Cavia porcellus BAT2_N domain-containing protein (PRRC2C) [XP_003474786.2]

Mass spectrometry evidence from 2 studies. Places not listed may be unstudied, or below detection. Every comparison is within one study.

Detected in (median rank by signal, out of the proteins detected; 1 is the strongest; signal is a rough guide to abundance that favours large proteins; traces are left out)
• retina	rank 610 of 6600 (1 study)
• sclera	rank 1100 of 6100 (1 study)
• choroid	rank 2100 of 6700 (1 study)

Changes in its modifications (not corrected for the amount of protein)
• S866 phosphorylation (XP_003474786.2): left ventricle free wall of guinea pig hearts; aortic constriction plus isoproterenol heart failure vs sham control: 2.5-fold higher (n=4)
• S866 phosphorylation (XP_003474786.2): left ventricle free wall of guinea pig hearts; SB p38 inhibitor treatment vs no inhibitor, both in aortic constriction plus isoproterenol heart failure: 2.5-fold lower (n=4)
• T2658 phosphorylation (XP_003474786.2): left ventricle free wall of guinea pig hearts; aortic constriction plus isoproterenol heart failure vs sham control: 1.6-fold lower (n=4)